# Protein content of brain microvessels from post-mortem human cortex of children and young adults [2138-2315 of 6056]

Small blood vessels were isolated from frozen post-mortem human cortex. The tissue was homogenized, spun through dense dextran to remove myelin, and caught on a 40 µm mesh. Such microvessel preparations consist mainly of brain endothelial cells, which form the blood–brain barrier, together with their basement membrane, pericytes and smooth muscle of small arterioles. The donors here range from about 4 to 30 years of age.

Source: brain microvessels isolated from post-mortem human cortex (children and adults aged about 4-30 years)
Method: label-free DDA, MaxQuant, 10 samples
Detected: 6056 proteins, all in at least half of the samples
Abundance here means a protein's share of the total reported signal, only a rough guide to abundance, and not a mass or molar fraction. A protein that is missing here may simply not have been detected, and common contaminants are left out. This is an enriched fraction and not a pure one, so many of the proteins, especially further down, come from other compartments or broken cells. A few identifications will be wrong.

| gene name | protein name | share (ppm) | seen in | usual location |
| --- | --- | --- | --- | --- |
| SNX2 | Sorting nexin-2 | 21 | 10/10 | early endosome membrane and cell projection |
| EEA1 | Early endosome antigen 1 | 21 | 10/10 | cytoplasm and early endosome membrane |
| ALDH7A1 | Alpha-aminoadipic semialdehyde dehydrogenase | 21 | 10/10 | cytoplasm and cytosol |
| NF1 | Neurofibromin | 21 | 10/10 | nucleus and nucleolus |
| PPOX | Protoporphyrinogen oxidase | 21 | 10/10 | mitochondrion |
| MLF2 | Myeloid leukemia factor 2 | 21 | 10/10 | cytoplasm and nucleus |
| NDRG4 | Protein NDRG4 | 21 | 10/10 | cytoplasm and cytosol |
| TAOK1 | Serine/threonine-protein kinase TAO1 | 21 | 10/10 | cytoplasm |
| SF1 | Splicing factor 1 | 21 | 10/10 | nucleus |
| SCYL1 | N-terminal kinase-like protein | 21 | 10/10 | cytoplasm and cytoskeleton |
| ACOT7 | Cytosolic acyl coenzyme A thioester hydrolase | 21 | 10/10 | cytoplasm and cytosol |
| DNAJC5 | DnaJ homolog subfamily C member 5 | 21 | 10/10 | cytoplasm and cytosol |
| POLR2C | DNA-directed RNA polymerase II subunit RPB3 | 21 | 10/10 | nucleus |
| WDR82 | WD repeat-containing protein 82 | 21 | 10/10 | nucleus and chromosome |
| RIF1 | Telomere-associated protein RIF1 | 21 | 7/10 | nucleus and chromosome |
| SSR3 | Translocon-associated protein subunit gamma | 21 | 10/10 | endoplasmic reticulum |
| PTPRG | Receptor-type tyrosine-protein phosphatase gamma | 21 | 10/10 | membrane |
| TOMM40 | Mitochondrial import receptor subunit TOM40 homolog | 21 | 10/10 | mitochondrion |
| SEC23IP | SEC23-interacting protein | 21 | 10/10 | cytoplasmic vesicle and copii-coated vesicle membrane |
| PSMD10 | 26S proteasome non-ATPase regulatory subunit 10 | 21 | 10/10 | cytoplasm and nucleus |
| SLC12A4 | Solute carrier family 12 member 4 | 21 | 10/10 | cell membrane |
| PHF24 | PHD finger protein 24 | 21 | 10/10 |  |
| DLC1 | Rho GTPase-activating protein 7 | 21 | 10/10 | cytoplasm and cell junction |
| MICOS13 | MICOS complex subunit MIC13 | 20 | 10/10 | mitochondrion |
| TMEM123 | Porimin | 20 | 8/10 | membrane |
| SF3B4 | Splicing factor 3B subunit 4 | 20 | 10/10 | nucleus |
| CNRIP1 | CB1 cannabinoid receptor-interacting protein 1 | 20 | 10/10 |  |
| ARSL | Arylsulfatase L | 20 | 10/10 | Golgi |
| SEL1L | Protein sel-1 homolog 1 | 20 | 10/10 | endoplasmic reticulum |
| DPY30 | Protein dpy-30 homolog | 20 | 10/10 | nucleus and Golgi |
| EML3 | Echinoderm microtubule-associated protein-like 3 | 20 | 10/10 | cytoplasm and cytoskeleton |
| MAGED2 | Melanoma-associated antigen D2 | 20 | 10/10 |  |
| NSDHL | Sterol-4-alpha-carboxylate 3-dehydrogenase, decarboxylating | 20 | 10/10 | endoplasmic reticulum and lipid droplet |
| ABLIM2 | Actin-binding LIM protein 2 | 20 | 10/10 | cytoplasm |
| TBCB | Tubulin-folding cofactor B | 20 | 10/10 | cytoplasm and cytoskeleton |
| EEF1E1 | Eukaryotic translation elongation factor 1 epsilon-1 | 20 | 9/10 | cytoplasm and cytosol |
| WDR48 | WD repeat-containing protein 48 | 20 | 10/10 | nucleus and cytoplasm |
| ACTR10 | Actin-related protein 10 | 20 | 10/10 | cytoplasm and cytoskeleton |
| MROH1 | Maestro heat-like repeat-containing protein family member 1 | 20 | 10/10 | lysosome |
| BTF3L4 | Transcription factor BTF3 homolog 4 | 20 | 10/10 |  |
| SMAD3 | Mothers against decapentaplegic homolog 3 | 20 | 10/10 | cytoplasm and nucleus |
| FAM98A | Protein FAM98A | 20 | 10/10 |  |
| TPD52L2 | Tumor protein D54 | 20 | 10/10 |  |
| DAB2IP | Disabled homolog 2-interacting protein | 20 | 10/10 | cytoplasm and cell membrane |
| UBE3C | Ubiquitin-protein ligase E3C | 20 | 10/10 |  |
| PRDX4 | Peroxiredoxin-4 | 20 | 10/10 | cytoplasm and endoplasmic reticulum |
| SLC27A3 | Long-chain fatty acid transport protein 3 | 20 | 10/10 | mitochondrion |
| RRBP1 | Ribosome-binding protein 1 | 20 | 10/10 | endoplasmic reticulum |
| CRELD1 | Protein disulfide isomerase CRELD1 | 20 | 10/10 | membrane |
| DCTN4 | Dynactin subunit 4 | 20 | 10/10 | cytoplasm and cytoskeleton |
| RNF31 | E3 ubiquitin-protein ligase RNF31 | 20 | 10/10 | cytoplasm |
| GRK2 | Beta-adrenergic receptor kinase 1 | 20 | 10/10 | cytoplasm and cell membrane |
| MTA2 | Metastasis-associated protein MTA2 | 20 | 10/10 | nucleus |
| SEC61G | Protein transport protein Sec61 subunit gamma | 20 | 10/10 | endoplasmic reticulum |
| CLIP2 | CAP-Gly domain-containing linker protein 2 | 20 | 10/10 | cytoplasm and cytoskeleton |
| TUB | Tubby protein homolog | 20 | 10/10 | cytoplasm and nucleus |
| NEK9 | Serine/threonine-protein kinase Nek9 | 20 | 10/10 | cytoplasm and nucleus |
| SNX27 | Sorting nexin-27 | 20 | 10/10 | early endosome membrane and cytoplasm |
| PSMB5 | Proteasome subunit beta type-5 | 20 | 10/10 | cytoplasm and nucleus |
| CHMP2A | Charged multivesicular body protein 2a | 20 | 10/10 | late endosome membrane and nucleus |
| AP3S1 | AP-3 complex subunit sigma-1 | 20 | 10/10 | Golgi and cytoplasmic vesicle membrane |
| ATP5F1E/ATP5F1EP2 | ATP synthase F(1) complex subunit epsilon, mitochondrial | 20 | 5/10 | mitochondrion |
| NUDT21 | Cleavage and polyadenylation specificity factor subunit 5 | 20 | 10/10 | nucleus and cytoplasm |
| UQCR10 | Cytochrome b-c1 complex subunit 9 | 20 | 10/10 | mitochondrion |
| LIN7C | Protein lin-7 homolog C | 20 | 10/10 | cell membrane and basolateral cell membrane |
| PDE8B | High affinity cAMP-specific and IBMX-insensitive 3',5'-cyclic phosphodiesterase 8B | 20 | 10/10 |  |
| PLCL2 | Inactive phospholipase C-like protein 2 | 20 | 10/10 | cytoplasm |
| DHRS7B | Dehydrogenase/reductase SDR family member 7B | 20 | 10/10 | endoplasmic reticulum |
| ABHD12 | Lysophosphatidylserine lipase ABHD12 | 20 | 10/10 | endoplasmic reticulum |
| OSTC | Oligosaccharyltransferase complex subunit OSTC | 20 | 9/10 | endoplasmic reticulum and membrane |
| INPP5D | Phosphatidylinositol 3,4,5-trisphosphate 5-phosphatase 1 | 19 | 10/10 | cytoplasm and cell membrane |
| RNPEP | Aminopeptidase B | 19 | 6/10 | secreted |
| WLS | Protein wntless homolog | 19 | 10/10 | Golgi and cytoplasmic vesicle membrane |
| MTSS2 | Protein MTSS 2 | 19 | 10/10 | cytoplasm and cell projection |
| RAB21 | Ras-related protein Rab-21 | 19 | 10/10 | endoplasmic reticulum and Golgi |
| LRRC32 | Transforming growth factor beta activator LRRC32 | 19 | 10/10 | cell membrane and cell surface |
| DCLK2 | Serine/threonine-protein kinase DCLK2 | 19 | 10/10 | cytoplasm and cytoskeleton |
| CDC42EP4 | Cdc42 effector protein 4 | 19 | 10/10 | endomembrane system and cytoplasm |
| EPS8 | Epidermal growth factor receptor kinase substrate 8 | 19 | 10/10 | cytoplasm and cell cortex |
| LPCAT2 | Lysophosphatidylcholine acyltransferase 2 | 19 | 9/10 | endoplasmic reticulum and Golgi |
| FBN2 | Fibrillin-2 | 19 | 8/10 | secreted and extracellular space |
| IFIT2 | Interferon-induced protein with tetratricopeptide repeats 2 | 19 | 10/10 | cytoplasm and endoplasmic reticulum |
| GRIA2 | Glutamate receptor 2 | 19 | 10/10 | cell membrane and postsynaptic cell membrane |
| DGKZ | Diacylglycerol kinase zeta | 19 | 10/10 | nucleus and cytoplasm |
| TCERG1 | Transcription elongation regulator 1 | 19 | 10/10 | nucleus |
| GYS1 | Glycogen [starch] synthase, muscle | 19 | 10/10 |  |
| DHRS1 | Dehydrogenase/reductase SDR family member 1 | 19 | 10/10 | endoplasmic reticulum |
| RAPH1 | Ras-associated and pleckstrin homology domains-containing protein 1 | 19 | 10/10 | cell membrane and cell projection |
| PLOD3 | Multifunctional procollagen lysine hydroxylase and glycosyltransferase LH3 | 19 | 10/10 | rough endoplasmic reticulum and endoplasmic reticulum |
| GPS1 | COP9 signalosome complex subunit 1 | 19 | 10/10 | cytoplasm and nucleus |
| RGL2 | Ral guanine nucleotide dissociation stimulator-like 2 | 19 | 10/10 |  |
| GDI2 | Rab GDP dissociation inhibitor beta | 19 | 10/10 | cytoplasm and membrane |
| TMEM30A | Cell cycle control protein 50A | 19 | 10/10 | membrane and cell membrane |
| PPP3CB | Serine/threonine-protein phosphatase 2B catalytic subunit beta isoform | 19 | 10/10 | cytoplasm |
| GPR37L1 | G-protein coupled receptor 37-like 1 | 19 | 10/10 | cell membrane and cell projection |
| WDR47 | WD repeat-containing protein 47 | 19 | 10/10 | cytoplasm and cytoskeleton |
| LGALS9 | Galectin-9 | 19 | 9/10 | cytoplasm and nucleus |
| NEGR1 | Neuronal growth regulator 1 | 19 | 10/10 | cell membrane |
| PAK4 | Serine/threonine-protein kinase PAK 4 | 19 | 10/10 | cytoplasm |
| SYNPR | Synaptoporin | 19 | 10/10 | cytoplasmic vesicle and secretory vesicle |
| UBE2D3/UBE2D2 | Ubiquitin-conjugating enzyme E2 D3 | 19 | 10/10 | cell membrane and endosome membrane |
| GUK1 | Guanylate kinase | 19 | 10/10 | photoreceptor inner segment and cytoplasm |
| BSCL2 | Seipin | 19 | 10/10 | endoplasmic reticulum and lipid droplet |
| VPS53 | Vacuolar protein sorting-associated protein 53 homolog | 19 | 10/10 | Golgi and endosome membrane |
| DDX39A | ATP-dependent RNA helicase DDX39A | 19 | 10/10 | nucleus and cytoplasm |
| CYP1B1 | Cytochrome P450 1B1 | 19 | 9/10 | endoplasmic reticulum and microsome membrane |
| NFKB2 | Nuclear factor NF-kappa-B p100 subunit | 19 | 10/10 | nucleus and cytoplasm |
| GART | Trifunctional purine biosynthetic protein adenosine-3 | 19 | 10/10 |  |
| ADAM15 | Disintegrin and metalloproteinase domain-containing protein 15 | 18 | 9/10 | endomembrane system and cell junction |
| S100A4 | Protein S100-A4 | 18 | 10/10 | secreted and nucleus |
| SCARB1 | Scavenger receptor class B member 1 | 18 | 9/10 | cell membrane and membrane |
| VPS8 | Vacuolar protein sorting-associated protein 8 homolog | 18 | 10/10 | early endosome |
| AGPAT3 | 1-acyl-sn-glycerol-3-phosphate acyltransferase gamma | 18 | 10/10 | endoplasmic reticulum and nucleus |
| RETSAT | All-trans-retinol 13,14-reductase | 18 | 10/10 | endoplasmic reticulum |
| PSMA5 | Proteasome subunit alpha type-5 | 18 | 10/10 | cytoplasm and nucleus |
| UBAP2L | Ubiquitin-associated protein 2-like | 18 | 10/10 | nucleus and chromosome |
| KCTD16 | BTB/POZ domain-containing protein KCTD16 | 18 | 10/10 | presynaptic cell membrane and postsynaptic cell membrane |
| FGL2 | Fibroleukin | 18 | 10/10 | secreted |
| LIMCH1 | LIM and calponin homology domains-containing protein 1 | 18 | 10/10 | cytoplasm and cytoskeleton |
| GIGYF2 | GRB10-interacting GYF protein 2 | 18 | 10/10 |  |
| HSPA4L | Heat shock 70 kDa protein 4L | 18 | 10/10 | cytoplasm and nucleus |
| TBXAS1 | Thromboxane-A synthase | 18 | 10/10 | endoplasmic reticulum |
| ABAT | 4-aminobutyrate aminotransferase, mitochondrial | 18 | 10/10 | mitochondrion |
| LEMD3 | Inner nuclear membrane protein Man1 | 18 | 10/10 | nucleus |
| BAZ1B | Tyrosine-protein kinase BAZ1B | 18 | 10/10 | nucleus |
| H6PD | GDH/6PGL endoplasmic bifunctional protein | 18 | 10/10 | endoplasmic reticulum |
| NRP1 | Neuropilin-1 | 18 | 10/10 | secreted and mitochondrion |
| EPHB4 | Ephrin type-B receptor 4 | 18 | 10/10 | cell membrane |
| TRIM47 | E3 ubiquitin-protein ligase TRIM47 | 18 | 10/10 | cytoplasm and nucleus |
| PTEN | Phosphatidylinositol 3,4,5-trisphosphate 3-phosphatase and dual-specificity protein phosphatase PTEN | 18 | 10/10 | cytoplasm and nucleus |
| NCS1 | Neuronal calcium sensor 1 | 18 | 10/10 | Golgi and postsynaptic density |
| SRP68 | Signal recognition particle subunit SRP68 | 18 | 10/10 | cytoplasm and nucleus |
| ETFA | Electron transfer flavoprotein subunit alpha, mitochondrial | 18 | 10/10 | mitochondrion |
| DNAJB1 | DnaJ homolog subfamily B member 1 | 18 | 10/10 | cytoplasm and nucleus |
| CTNND2 | Catenin delta-2 | 18 | 10/10 | nucleus and cell junction |
| SUGP2 | SURP and G-patch domain-containing protein 2 | 18 | 10/10 | nucleus |
| NIBAN1 | Protein Niban 1 | 18 | 10/10 | cytoplasm and membrane |
| LARP1 | La-related protein 1 | 18 | 10/10 | cytoplasm and cytoplasmic granule |
| MAPK10 | Mitogen-activated protein kinase 10 | 18 | 10/10 | cytoplasm and membrane |
| SLK | STE20-like serine/threonine-protein kinase | 18 | 10/10 | cytoplasm |
| GIMAP7 | GTPase IMAP family member 7 | 18 | 10/10 | lipid droplet and cytoplasm |
| CHERP | Calcium homeostasis endoplasmic reticulum protein | 18 | 10/10 | cytoplasm and perinuclear region |
| ATP6AP2 | Renin receptor | 18 | 10/10 | endoplasmic reticulum and lysosome |
| NARS1 | Asparagine--tRNA ligase, cytoplasmic | 18 | 10/10 | cytoplasm |
| PHPT1 | 14 kDa phosphohistidine phosphatase | 18 | 10/10 | cytoplasm |
| ARPC5L | Actin-related protein 2/3 complex subunit 5-like protein | 18 | 10/10 | cytoplasm and cytoskeleton |
| ACTR3B | Actin-related protein 3B | 18 | 10/10 | cytoplasm and cytoskeleton |
| MICAL1 | [F-actin]-monooxygenase MICAL1 | 18 | 10/10 | cytoplasm and cytoskeleton |
| ARMC1 | Armadillo repeat-containing protein 1 | 18 | 10/10 | cytoplasm and mitochondrion |
| LPCAT3 | Lysophospholipid acyltransferase 5 | 18 | 10/10 | endoplasmic reticulum |
| AKT1 | RAC-alpha serine/threonine-protein kinase | 18 | 10/10 | cytoplasm and nucleus |
| CALHM5 | Calcium homeostasis modulator protein 5 | 18 | 10/10 | membrane |
| ACACA | Acetyl-CoA carboxylase 1 | 18 | 10/10 | cytoplasm and cytosol |
| RNF170 | E3 ubiquitin-protein ligase RNF170 | 18 | 10/10 | endoplasmic reticulum |
| CASP10 | Caspase-10 | 18 | 10/10 |  |
| FUNDC2 | FUN14 domain-containing protein 2 | 18 | 10/10 | mitochondrion and nucleus |
| EPS15 | Epidermal growth factor receptor substrate 15 | 18 | 10/10 | cytoplasm and cell membrane |
| SGIP1 | SH3-containing GRB2-like protein 3-interacting protein 1 | 18 | 10/10 | membrane and clathrin-coated pit |
| ERLIN1 | Erlin-1 | 18 | 10/10 | endoplasmic reticulum |
| PPP2R5E | Serine/threonine-protein phosphatase 2A 56 kDa regulatory subunit epsilon isoform | 18 | 10/10 | cytoplasm |
| TRA2A | Transformer-2 protein homolog alpha | 17 | 10/10 | nucleus |
| CAMK1D | Calcium/calmodulin-dependent protein kinase type 1D | 17 | 10/10 | cytoplasm and nucleus |
| PLRG1 | Pleiotropic regulator 1 | 17 | 10/10 | nucleus |
| ATP2C1 | Calcium-transporting ATPase type 2C member 1 | 17 | 10/10 | Golgi |
| MPDU1 | Mannose-P-dolichol utilization defect 1 protein | 17 | 10/10 | membrane |
| PRKG1 | cGMP-dependent protein kinase 1 | 17 | 10/10 | cytoplasm |
| SPTLC1 | Serine palmitoyltransferase 1 | 17 | 10/10 | endoplasmic reticulum |
| HSDL1 | Inactive hydroxysteroid dehydrogenase-like protein 1 | 17 | 10/10 | mitochondrion |
| BRI3BP | BRI3-binding protein | 17 | 10/10 | mitochondrion |
| VPS11 | Vacuolar protein sorting-associated protein 11 homolog | 17 | 10/10 | endosome and late endosome membrane |
| CDK17 | Cyclin-dependent kinase 17 | 17 | 10/10 |  |
| THOC2 | THO complex subunit 2 | 17 | 10/10 | nucleus and cytoplasm |
| ARHGAP31 | Rho GTPase-activating protein 31 | 17 | 9/10 | cell projection and lamellipodium |
| EIF6 | Eukaryotic translation initiation factor 6 | 17 | 10/10 | cytoplasm and nucleus |
| RABGAP1 | Rab GTPase-activating protein 1 | 17 | 10/10 | cytoplasm and cytosol |
| YARS1 | Tyrosine--tRNA ligase, cytoplasmic | 17 | 9/10 | cytoplasm and nucleus |
| GJA1 | Gap junction alpha-1 protein | 17 | 10/10 | cell membrane and cell junction |
| RANBP1 | Ran-specific GTPase-activating protein | 17 | 10/10 |  |